Arginine methyl ester

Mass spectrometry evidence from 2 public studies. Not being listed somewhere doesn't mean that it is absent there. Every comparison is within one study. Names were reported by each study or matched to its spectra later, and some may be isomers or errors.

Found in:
- A549 cells (Homo sapiens) — 1 study
- A549 cells (Homo sapiens with Rickettsia parkeri) — 1 study
- blood serum (Mus musculus) — 1 study

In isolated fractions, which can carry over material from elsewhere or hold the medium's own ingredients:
- cultured cells, culture medium (Eggerthella lenta) — 1 study